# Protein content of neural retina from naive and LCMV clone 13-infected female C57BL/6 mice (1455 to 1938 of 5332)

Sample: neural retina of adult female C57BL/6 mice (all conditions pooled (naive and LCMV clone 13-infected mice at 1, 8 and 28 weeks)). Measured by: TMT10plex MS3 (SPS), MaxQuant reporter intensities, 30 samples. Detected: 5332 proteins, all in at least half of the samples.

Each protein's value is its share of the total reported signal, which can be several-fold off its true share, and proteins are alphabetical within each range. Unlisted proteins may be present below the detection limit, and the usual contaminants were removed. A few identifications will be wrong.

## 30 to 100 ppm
Mth938 domain-containing protein (Aamdc); Alanyl-tRNA editing protein Aarsd1 (Aarsd1); ABC-type organic anion transporter ABCA8A (Abca8a); ABC-type organic anion transporter ABCA8B (Abca8b); ATP-binding cassette sub-family F member 1 (Abcf1); Palmitoyl-protein thioesterase ABHD10, mitochondrial (Abhd10); Lysophosphatidylserine lipase ABHD12 (Abhd12); Abl interactor 1 (Abi1); Active breakpoint cluster region-related protein (Abr); Isobutyryl-CoA dehydrogenase, mitochondrial (Acad8); Acyl-coenzyme A thioesterase 1 (Acot1); Acyl-coenzyme A thioesterase 11 (Acot11); Acyl-coenzyme A thioesterase 13 (Acot13); Peroxisomal acyl-coenzyme A oxidase 1 (Acox1); Acetyl-coenzyme A synthetase, cytoplasmic (Acss2); Actin-like protein 6A (Actl6a); Aminoacylase-1 (Acy1); Acylphosphatase-1 (Acyp1); Acylphosphatase-2 (Acyp2); Activity-dependent neuroprotector homeobox protein (Adnp); ADP-dependent glucokinase (Adpgk); ADP-ribosylhydrolase ARH1 (Adprh); Protein argonaute-1 (Ago1); Agrin (Agrn); Activator of 90 kDa heat shock protein ATPase homolog 1 (Ahsa1); Adenylate kinase 2, mitochondrial (Ak2); A-kinase anchor protein 9 (Akap9).
Aflatoxin B1 aldehyde reductase member 2 (Akr7a2); Delta-aminolevulinic acid dehydratase (Alad); CD166 antigen (Alcam); Acidic leucine-rich nuclear phosphoprotein 32 family member B (Anp32b); Annexin A7 (Anxa7); Adipocyte plasma membrane-associated protein (Apmap); DCC-interacting protein 13-alpha (Appl1); DCC-interacting protein 13-beta (Appl2); ADP-ribosylation factor 6 (Arf6); Brefeldin A-inhibited guanine nucleotide-exchange protein 2 (Arfgef2); Arginine and glutamate-rich protein 1 (Arglu1); E3 ubiquitin-protein ligase ARIH1 (Arih1); Actin-related protein 2/3 complex subunit 4 (Arpc4); Splicing regulator ARVCF (Arvcf); Acid ceramidase (Asah1); ATPase family AAA domain-containing protein 3A (Atad3a); Arginyl-tRNA--protein transferase 1 (Ate1); Atlastin-1 (Atl1); Plasma membrane calcium-transporting ATPase 4 (Atp2b4); ATP synthase F(1) complex subunit epsilon, mitochondrial (Atp5f1e); ATP synthase F(0) complex subunit f, mitochondrial (Atp5mf); ATP synthase F(0) complex subunit k, mitochondrial (Atp5mk); V-type proton ATPase 16 kDa proteolipid subunit c (Atp6v0c); V-type proton ATPase subunit G 1 (Atp6v1g1); Phospholipid-transporting ATPase IB (Atp8a2); Transcriptional regulator ATRX (Atrx); Ataxin-10 (Atxn10).
Ataxin-2-like protein (Atxn2l); Large proline-rich protein BAG6 (Bag6); Serine hydrolase BPHL (Bphl); Serine/threonine-protein kinase BRSK2 (Brsk2); Protein BUD31 homolog (Bud31); Complement C3 (C3); Carbonic anhydrase 3 (Ca3); Multifunctional protein CAD (Cad); Cell adhesion molecule 3 (Cadm3); Calcium/calmodulin-dependent protein kinase type 1D (Camk1d); Calcium/calmodulin-dependent protein kinase type II subunit gamma (Camk2g); Adenylyl cyclase-associated protein 2 (Cap2); Calpain-2 catalytic subunit (Capn2); Caveolae-associated protein 1 (Cavin1); Chromobox protein homolog 8 (Cbx8); Coiled-coil domain-containing protein 177 (Ccdc177); PAT complex subunit CCDC47 (Ccdc47); OX-2 membrane glycoprotein (Cd200); CD44 antigen (Cd44); Parafibromin (Cdc73); CDP-diacylglycerol--inositol 3-phosphatidyltransferase (Cdipt); CDKN2A-interacting protein (Cdkn2aip); Centromere protein V (Cenpv); Centrosomal protein of 55 kDa (Cep55); Carboxylesterase 1C (Ces1c); Cofilin-2 (Cfl2); Chromosome alignment-maintaining phosphoprotein 1 (Champ1).
Cysteine and histidine-rich domain-containing protein 1 (Chordc1); Chromatin target of PRMT1 protein (Chtop); CDGSH iron-sulfur domain-containing protein 2 (Cisd2); CLIP-associating protein 1 (Clasp1); Chloride intracellular channel protein 1 (Clic1); Clathrin interactor 1 (Clint1); CAP-Gly domain-containing linker protein 2 (Clip2); Putative lipid scramblase CLPTM1 (Clptm1); UMP-CMP kinase 2, mitochondrial (Cmpk2); Cap-specific mRNA (nucleoside-2'-O-)-methyltransferase 1 (Cmtr1); 2',3'-cyclic-nucleotide 3'-phosphodiesterase (Cnp); Cytochrome c oxidase assembly factor 7 (Coa7); Coatomer subunit gamma-1 (Copg1); COP9 signalosome complex subunit 7a (Cops7a); Coronin-1A (Coro1a); Cytochrome c oxidase subunit 6C (Cox6c); Copine-3 (Cpne3); Copine-6 (Cpne6); Oxygen-dependent coproporphyrinogen-III oxidase, mitochondrial (Cpox); Cyclic AMP-responsive element-binding protein 1 (Creb1); Cysteine-rich protein 2 (Crip2); Adapter molecule crk (Crk); Crk-like protein (Crkl); Beta-crystallin A1 (Cryba1); Beta-crystallin A2 (Cryba2); Beta-crystallin B3 (Crybb3); Casein kinase I isoform alpha (Csnk1a1).
Casein kinase II subunit alpha' (Csnk2a2); Chondroitin sulfate proteoglycan 5 (Cspg5); Cysteine and glycine-rich protein 1 (Csrp1); C-terminal-binding protein 1 (Ctbp1); Transcriptional repressor CTCF (Ctcf); Beta-catenin-like protein 1 (Ctnnbl1); Catenin delta-1 (Ctnnd1); RNA polymerase-associated protein CTR9 homolog (Ctr9); Cullin-4A (Cul4a); Spliceosome-associated protein CWC15 homolog (Cwc15); CWF19-like protein 1 (Cwf19l1); Cytochrome b5 (Cyb5a); Cytochrome b5 type B (Cyb5b); Dystroglycan 1 (Dag1); DAZ-associated protein 1 (Dazap1); Serine/threonine-protein kinase DCLK1 (Dclk1); Decorin (Dcn); Dynactin subunit 5 (Dctn5); ATP-dependent RNA helicase DDX39A (Ddx39a); 2,4-dienoyl-CoA reductase [(3E)-enoyl-CoA-producing], mitochondrial (Decr1); Trans-1,2-dihydrobenzene-1,2-diol dehydrogenase (Dhdh); Dehydrogenase/reductase SDR family member 1 (Dhrs1); ATP-dependent RNA helicase DHX30 (Dhx30); Disco-interacting protein 2 homolog B (Dip2b); GTP-binding protein Di-Ras2 (Diras2); Disks large homolog 1 (Dlg1); DnaJ homolog subfamily B member 1 (Dnajb1).
DnaJ homolog subfamily B member 2 (Dnajb2); DnaJ homolog subfamily B member 4 (Dnajb4); DnaJ homolog subfamily C member 7 (Dnajc7); Dynamin-2 (Dnm2); DNA (cytosine-5)-methyltransferase 1 (Dnmt1); Developmentally-regulated GTP-binding protein 2 (Drg2); Dual specificity protein phosphatase 3 (Dusp3); Cytoplasmic dynein 1 light intermediate chain 2 (Dync1li2); Dynein light chain 1, cytoplasmic (Dynll1); Dynein light chain roadblock-type 1 (Dynlrb1); Proteasome adapter and scaffold protein ECM29 (Ecpas); Enhancer of mRNA-decapping protein 4 (Edc4); EH domain-containing protein 1 (Ehd1); EH domain-containing protein 4 (Ehd4); Eukaryotic translation initiation factor 1 (Eif1/Eif1b); Eukaryotic translation initiation factor 3 subunit E (Eif3e); Eukaryotic translation initiation factor 3 subunit G (Eif3g); Eukaryotic translation initiation factor 3 subunit H (Eif3h); Eukaryotic translation initiation factor 5 (Eif5); Eukaryotic translation initiation factor 5B (Eif5b); ELAV-like protein 3 (Elavl3); Elongator complex protein 1 (Elp1); ER membrane protein complex subunit 8 (Emc8); EPM2A-interacting protein 1 (Epm2aip1); Endoplasmic reticulum resident protein 44 (Erp44); Steroid hormone receptor ERR2 (Esrrb); Eukaryotic peptide chain release factor subunit 1 (Etf1).
Exosome complex component 10 (Exosc10); Fatty acid-binding protein 5 (Fabp5); FAS-associated factor 2 (Faf2); Protein FAM114A2 (Fam114a2); Constitutive coactivator of PPAR-gamma-like protein 2 (Fam120c); Protein FAM3C (Fam3c); Protein FAM50A (Fam50a); F-box only protein 2 (Fbxo2); Ferrochelatase, mitochondrial (Fech); Peptidyl-prolyl cis-trans isomerase FKBP1A (Fkbp1a); Peptidyl-prolyl cis-trans isomerase FKBP2 (Fkbp2); Peptidyl-prolyl cis-trans isomerase FKBP5 (Fkbp5); Protein FRG1 (Frg1); FSD1-like protein (Fsd1l); Ferritin light chain 1 (Ftl1); RNA-binding protein FXR1 (Fxr1); GA-binding protein alpha chain (Gabpa); Stalled ribosome sensor GCN1 (Gcn1); Glycerophosphodiester phosphodiesterase 1 (Gde1); Elongation factor G, mitochondrial (Gfm1); Glomulin (Glmn); Glutaredoxin-1 (Glrx); Guanine nucleotide-binding protein subunit alpha-13 (Gna13); Guanine nucleotide-binding protein-like 1 (Gnl1); Glucosamine-6-phosphate deaminase 1 (Gnpda1); Glucosamine-6-phosphate deaminase 2 (Gnpda2); Glycerol-3-phosphate dehydrogenase, mitochondrial (Gpd2).
Transmembrane glycoprotein NMB (Gpnmb); Growth factor receptor-bound protein 2 (Grb2); Glutamate receptor 2 (Gria2); GRIP1-associated protein 1 (Gripap1); GrpE protein homolog 1, mitochondrial (Grpel1); GTP-binding protein 4 (Gtpbp4); Guanylyl cyclase-activating protein 1 (Guca1a); Guanylate cyclase soluble subunit alpha-1 (Gucy1a1); Glycogenin-1 (Gyg1); Intracellular hyaluronan-binding protein 4 (Habp4); Potassium/sodium hyperpolarization-activated cyclic nucleotide-gated channel 1 (Hcn1); Histone deacetylase 1 (Hdac1); Hepatoma-derived growth factor-related protein 2 (Hdgfl2); Huntingtin-interacting protein 1-related protein (Hip1r); Hexokinase HKDC1 (Hkdc1); Heme oxygenase 2 (Hmox2); Heterogeneous nuclear ribonucleoprotein H2 (Hnrnph2); Protein Hook homolog 3 (Hook3); Histone PARylation factor 1 (Hpf1); 3-hydroxyacyl-CoA dehydrogenase type-2 (Hsd17b10); Heat shock-related 70 kDa protein 2 (Hspa2); Basement membrane-specific heparan sulfate proteoglycan core protein (Hspg2); Huntingtin (Htt); Insulin-like growth factor 1 receptor (Igf1r); Integrin-linked kinase-associated serine/threonine phosphatase 2C (Ilkap); Protein IMPACT (Impact); Ras GTPase-activating-like protein IQGAP1 (Iqgap1).
IQ motif and SEC7 domain-containing protein 1 (Iqsec1); Isochorismatase domain-containing protein 1 (Isoc1); IST1 homolog (Ist1); Integrin beta-1 (Itgb1); Junction plakoglobin (Jup); Lysine-specific histone demethylase 1A (Kdm1a); Lysine-specific demethylase 3B (Kdm3b); Alpha-ketoglutarate dehydrogenase component 4 (Kgd4); Kinesin light chain 2 (Klc2); Kinesin light chain 4 (Klc4); Laminin subunit alpha-5 (Lama5); La-related protein 7 (Larp7); Protein ERGIC-53 (Lman1); Vesicular integral-membrane protein VIP36 (Lman2); Leucine-rich repeat-containing protein 47 (Lrrc47); Acyl-protein thioesterase 2 (Lypla2); Leucine zipper transcription factor-like protein 1 (Lztfl1); Mesencephalic astrocyte-derived neurotrophic factor (Manf); Amine oxidase [flavin-containing] A (Maoa); Amine oxidase [flavin-containing] B (Maob); Dual specificity mitogen-activated protein kinase kinase 6 (Map2k6); N6-Methyl-AMP deaminase (Mapda); Nuclear protein MDM1 (Mdm1); Enoyl-[acyl-carrier-protein] reductase, mitochondrial (Mecr); Methionine aminopeptidase 2 (Metap2); N(6)-adenosine-methyltransferase catalytic subunit METTL3 (Mettl3); Lactadherin (Mfge8).
Mitofusin-2 (Mfn2); Protein MGARP (Mgarp); Misshapen-like kinase 1 (Mink1); Malectin (Mlec); Mannosyl-oligosaccharide glucosidase (Mogs); 3-mercaptopyruvate sulfurtransferase (Mpst); DNA mismatch repair protein Msh2 (Msh2); ATP synthase F(0) complex subunit 8 (Mtatp8); Mitochondrial carrier homolog 1 (Mtch1); Microtubule cross-linking factor 3 (Mtcl3); Serine/threonine-protein kinase mTOR (Mtor); Metaxin-1 (Mtx1); Metaxin-2 (Mtx2); Myeloid-derived growth factor (Mydgf); Myosin-1 (Myh1); Myosin regulatory light chain 12B (Myl12b); Unconventional myosin-XVIIIa (Myo18a); Myoferlin (Myof); Alpha-N-acetylgalactosaminidase (Naga); Neurobeachin (Nbea); Neurocalcin-delta (Ncald); BOS complex subunit NCLN (Ncln); NADH dehydrogenase [ubiquinone] 1 alpha subcomplex subunit 2 (Ndufa2); NADH dehydrogenase [ubiquinone] 1 alpha subcomplex subunit 6 (Ndufa6); NADH dehydrogenase [ubiquinone] 1 beta subcomplex subunit 3 (Ndufb3); NADH dehydrogenase [ubiquinone] 1 beta subcomplex subunit 7 (Ndufb7); Nectin-1 (Nectin1).
Neurofibromin (Nf1); NFU1 iron-sulfur cluster scaffold homolog, mitochondrial (Nfu1); NHL repeat-containing protein 2 (Nhlrc2); Nidogen-1 (Nid1); Neuroligin-2 (Nlgn2); Nucleolar and coiled-body phosphoprotein 1 (Nolc1); Nucleolar protein 16 (Nop16); N-acetylneuraminate lyase (Npl); Nuclear protein localization protein 4 homolog (Nploc4); Nardilysin (Nrdc); 5'-nucleotidase (Nt5e); Nucleobindin-1 (Nucb1); NudC domain-containing protein 3 (Nudcd3); Nuclear pore complex protein Nup133 (Nup133); Nuclear pore complex protein Nup155 (Nup155); Nuclear transport factor 2 (Nutf2); Nuclear RNA export factor 1 (Nxf1); Ig gamma-2A chain C region secreted form (P01864); Phosphofurin acidic cluster sorting protein 1 (Pacs1); Platelet-activating factor acetylhydrolase IB subunit alpha1 (Pafah1b3); Serine/threonine-protein kinase PAK 3 (Pak3); Protein PBDC1 (Pbdc1); Protein polybromo-1 (Pbrm1); Phosphoenolpyruvate carboxykinase [GTP], mitochondrial (Pck2); Protein-L-isoaspartate O-methyltransferase domain-containing protein 2 (Pcmtd2); Prenylcysteine oxidase 1 (Pcyox1); Dual specificity calcium/calmodulin-dependent 3',5'-cyclic nucleotide phosphodiesterase 1B (Pde1b).
PDZ and LIM domain protein 5 (Pdlim5); Sister chromatid cohesion protein PDS5 homolog A (Pds5a); Pyridoxal-dependent decarboxylase domain-containing protein 1 (Pdxdc1); Chronophin (Pdxp); PEX5-related protein (Pex5l); Prefoldin subunit 2 (Pfdn2); 6-phosphogluconolactonase (Pgls); Phosphoacetylglucosamine mutase (Pgm3); Glycerol-3-phosphate phosphatase (Pgp); Lysine-specific demethylase PHF2 (Phf2); Phosphatidylinositol-binding clathrin assembly protein (Picalm); Phosphatidylinositol 4-phosphate 5-kinase type-1 gamma (Pip5k1c); Pleckstrin homology domain-containing family A member 7 (Plekha7); Pyridoxal phosphate homeostasis protein (Plpbp); Pleiotropic regulator 1 (Plrg1); Purine nucleoside phosphorylase (Pnp); DNA polymerase delta catalytic subunit (Pold1); Serum paraoxonase/arylesterase 1 (Pon1); Serum paraoxonase/arylesterase 2 (Pon2); Peptidyl-prolyl cis-trans isomerase H (Ppih); Protein phosphatase 1H (Ppm1h); Nuclear inhibitor of protein phosphatase 1 (Ppp1r8); Neurabin-2 (Ppp1r9b); Serine/threonine-protein phosphatase 2A catalytic subunit alpha isoform (Ppp2ca); Serine/threonine-protein phosphatase 2A 56 kDa regulatory subunit gamma isoform (Ppp2r5c); Serine/threonine-protein phosphatase 2B catalytic subunit beta isoform (Ppp3cb); Serine/threonine-protein phosphatase 4 regulatory subunit 3A (Ppp4r3a).
Serine/threonine-protein phosphatase 6 catalytic subunit (Ppp6c); Palmitoyl-protein thioesterase 1 (Ppt1); Polyglutamine-binding protein 1 (Pqbp1); PRA1 family protein 2 (Praf2); Peroxiredoxin-4 (Prdx4); Guanine nucleotide-exchange factor SEC12 (Preb); 5'-AMP-activated protein kinase subunit gamma-1 (Prkag1); Protein kinase C epsilon type (Prkce); Interferon-inducible double-stranded RNA-dependent protein kinase activator A (Prkra); Serine/threonine-protein kinase PRP4 homolog (Prp4k); U4/U6 small nuclear ribonucleoprotein Prp3 (Prpf3); U4/U6 small nuclear ribonucleoprotein Prp4 (Prpf4); Pre-mRNA-processing factor 40 homolog A (Prpf40a); Protein PRRC2C (Prrc2c); Proteasome subunit beta type-2 (Psmb2); Proteasome subunit beta type-6 (Psmb6); 26S proteasome non-ATPase regulatory subunit 7 (Psmd7); PSME3-interacting protein (Psme3ip1); Phosphoserine phosphatase (Psph); Prostaglandin-H2 D-isomerase (Ptgds); Prostaglandin reductase 2 (Ptgr2); Pyrroline-5-carboxylate reductase 3 (Pycr3); Ras-related protein Rab-28 (Rab28); Ras-related protein Rab-39B (Rab39b); Rab3 GTPase-activating protein non-catalytic subunit (Rab3gap2); Ras-related protein Rab-5A (Rab5a); Rab GTPase-binding effector protein 1 (Rabep1).
Geranylgeranyl transferase type-2 subunit alpha (Rabggta); Double-strand-break repair protein rad21 homolog (Rad21); Ras-related protein Ral-B (Ralb); Ran GTPase-activating protein 1 (Rangap1); Ras-related protein Rap-1b (Rap1b); Rap1 GTPase-activating protein 1 (Rap1gap); RNA-binding protein 10 (Rbm10); Splicing factor 45 (Rbm17); Pre-mRNA-splicing factor RBM22 (Rbm22); RNA-binding protein 8A (Rbm8a); RAB11-binding protein RELCH (Relch); Protein RER1 (Rer1); Regulator of G-protein signaling 9-binding protein (Rgs9bp); GTP-binding protein Rheb (Rheb); RNA-binding protein with serine-rich domain 1 (Rnps1); Protein rogdi homolog (Rogdi); Retinoid isomerohydrolase (Rpe65); Large ribosomal subunit protein eL14 (Rpl14); Large ribosomal subunit protein eL22 (Rpl22); Large ribosomal subunit protein eL24 (Rpl24); Large ribosomal subunit protein eL34 (Rpl34); Large ribosomal subunit protein uL29 (Rpl35); Large ribosomal subunit protein eL38 (Rpl38); Small ribosomal subunit protein eS21 (Rps21); Small ribosomal subunit protein uS12 (Rps23); Ribosomal protein S6 kinase alpha-3 (Rps6ka3); Ribosomal protein S6 kinase alpha-5 (Rps6ka5).
Ras-related protein R-Ras2 (Rras2); RNA polymerase-associated protein RTF1 homolog (Rtf1); Deoxynucleoside triphosphate triphosphohydrolase SAMHD1 (Samhd1); Small COPII coat GTPase SAR1B (Sar1b); NAD(+) hydrolase SARM1 (Sarm1); Ribosome maturation protein SBDS (Sbds); Protein SCAI (Scai); Sec1 family domain-containing protein 1 (Scfd1); Secernin-2 (Scrn2); SEC14-like protein 2 (Sec14l2); Septin-4 (Septin4); Alpha-1-antitrypsin 1-3 (Serpina1c/Serpina1a); Serine protease inhibitor A3K (Serpina3k/Serpina3m); Serpin H1 (Serpinh1); Adapter Sh3bgrl (Sh3bgrl); Endophilin-B2 (Sh3glb2); Serine hydroxymethyltransferase, mitochondrial (Shmt2); Paired amphipathic helix protein Sin3a (Sin3a); NAD-dependent protein deacetylase sirtuin-2 (Sirt2); Mitochondrial dicarboxylate carrier (Slc25a10); Mitochondrial carnitine/acylcarnitine carrier protein (Slc25a20); Sodium- and chloride-dependent glycine transporter 1 (Slc6a9); Large neutral amino acids transporter small subunit 1 (Slc7a5); Large neutral amino acids transporter small subunit 2 (Slc7a8); Small acidic protein (Smap); SWI/SNF-related matrix-associated actin-dependent regulator of chromatin subfamily E member 1 (Smarce1); Synaptosomal-associated protein 47 (Snap47).
U2 small nuclear ribonucleoprotein B'' (Snrpb2); Small nuclear ribonucleoprotein E (Snrpe); Sorting nexin-2 (Snx2); Sorting nexin-27 (Snx27); Sorting nexin-3 (Snx3); Protein SON (Son); Sorbin and SH3 domain-containing protein 2 (Sorbs2); C-Jun-amino-terminal kinase-interacting protein 4 (Spag9); SRC kinase signaling inhibitor 1 (Srcin1); SLIT-ROBO Rho GTPase-activating protein 3 (Srgap3); Signal recognition particle 14 kDa protein (Srp14); Signal recognition particle receptor subunit beta (Srprb); Serine/arginine-rich splicing factor 7 (Srsf7); Single-stranded DNA-binding protein, mitochondrial (Ssbp1); Signal transducing adapter molecule 1 (Stam); START domain-containing protein 10 (Stard10); Signal transducer and activator of transcription 5B (Stat5b); Stomatin-like protein 2, mitochondrial (Stoml2); Dolichyl-diphosphooligosaccharide--protein glycosyltransferase subunit STT3A (Stt3a); Transcription elongation factor SPT6 (Supt6h); Synapsin-2 (Syn2); Synaptogyrin-3 (Syngr3); Synergin gamma (Synrg); TBC1 domain family member 24 (Tbc1d24); Transcription elongation factor A protein-like 3 (Tceal3); Tectonin beta-propeller repeat-containing protein 1 (Tecpr1); THO complex subunit 2 (Thoc2).
Nucleolysin TIAR (Tial1); Mitochondrial import inner membrane translocase subunit TIM50 (Timm50); Transmembrane 9 superfamily member 2 (Tm9sf2); Transmembrane emp24 domain-containing protein 2 (Tmed2); Transmembrane emp24 domain-containing protein 4 (Tmed4); Mitochondrial import receptor subunit TOM40 homolog (Tomm40); Torsin-1A-interacting protein 1 (Tor1aip1); Tumor protein D52 (Tpd52); Tropomyosin alpha-4 chain (Tpm4); Heat shock protein 75 kDa, mitochondrial (Trap1); Trafficking protein particle complex subunit 3 (Trappc3); Elongation factor Ts, mitochondrial (Tsfm); Pre-rRNA-processing protein TSR2 homolog (Tsr2); Tetratricopeptide repeat protein 7B (Ttc7b); Titin (Ttn); Twinfilin-1 (Twf1); Thioredoxin domain-containing protein 12 (Txndc12); Thioredoxin domain-containing protein 5 (Txndc5); U2 snRNP-associated SURP motif-containing protein (U2surp); Ubiquitin-like modifier-activating enzyme 6 (Uba6); Ubiquitin-associated protein 2-like (Ubap2l); Ubiquitin-conjugating enzyme E2 variant 1 (Ube2v1); Ubiquilin-1 (Ubqln1); UBX domain-containing protein 7 (Ubxn7); Ubiquitin carboxyl-terminal hydrolase isozyme L5 (Uchl5); Uridine-cytidine kinase 1 (Uck1); Ubiquitin recognition factor in ER-associated degradation protein 1 (Ufd1).
E3 UFM1-protein ligase 1 (Ufl1); Ubiquitin carboxyl-terminal hydrolase 10 (Usp10); Protein VAC14 homolog (Vac14); Deubiquitinating protein VCPIP1 (Vcpip1); Vacuolar protein sorting-associated protein 26B (Vps26b); Vacuolar protein sorting-associated protein 4A (Vps4a); Vacuolar protein sorting-associated protein VTA1 homolog (Vta1); von Willebrand factor A domain-containing protein 5A (Vwa5a); von Willebrand factor A domain-containing protein 8 (Vwa8); Actin-binding protein WASF3 (Wasf3); WW domain-binding protein 2 (Wbp2); WD repeat and FYVE domain-containing protein 1 (Wdfy1); WD repeat-containing protein 37 (Wdr37); WD repeat-containing protein 47 (Wdr47); WD repeat-containing protein 48 (Wdr48); WD repeat-containing protein 5 (Wdr5); WD repeat-containing protein 82 (Wdr82); Wolframin (Wfs1); YLP motif-containing protein 1 (Ylpm1); Transcriptional repressor protein YY1 (Yy1); Zinc finger CCCH domain-containing protein 11A (Zc3h11a); Zinc finger CCCH domain-containing protein 18 (Zc3h18); Zinc finger CCCH domain-containing protein 4 (Zc3h4); CAAX prenyl protease 1 homolog (Zmpste24); DBIRD complex subunit ZNF326 (Znf326).